Title: U2AF65B (Splicing factor U2af large subunit B) in Oryza sativa [Q2QZL4]

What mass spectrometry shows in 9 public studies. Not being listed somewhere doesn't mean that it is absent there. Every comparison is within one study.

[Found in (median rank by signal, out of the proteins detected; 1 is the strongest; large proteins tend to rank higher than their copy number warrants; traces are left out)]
leaf — #1300 of 6800 (6 studies, 1000 to 5400)
shoot — #1100 of 4300 (1 study)
cultured cells — #720 of 1900 (1 study)
shoot (Oryza sativa with Rhizoctonia solani) — #1100 of 4300 (1 study)
seed — #2000 of 6000 (1 study)
leaf (Oryza sativa with Magnaporthe oryzae) — #1400 of 2300 (1 study)
seedling — #2100 of 4200 (1 study)